== CELE_F07F6.8 – Apolipoprotein L3-like in Caenorhabditis elegans [Q8WQF7] ==

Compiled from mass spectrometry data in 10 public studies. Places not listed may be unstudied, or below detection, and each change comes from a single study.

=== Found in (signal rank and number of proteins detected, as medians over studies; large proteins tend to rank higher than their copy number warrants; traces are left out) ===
• intestine  rank 1500 of 2200 (1 study)
• young adult  rank 2600 of 5200 (2 studies, 2500 to 2700)
• whole body  rank 3000 of 5100 (3 studies, 2500 to 3300)
• whole animal  rank 3300 of 5500 (2 studies, 3100 to 3400)
• whole organism  rank 3600 of 5300 (1 study)

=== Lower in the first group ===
• whole adult C. elegans worms | daf-2(e1370) vs wild type, both at day 15 of adulthood | quantified only in WT day 15 (n=4)

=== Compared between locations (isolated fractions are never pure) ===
• Caenorhabditis elegans | gonad vs intestine, single-worm tissue | quantified only in intestine, 1 worm (n=6)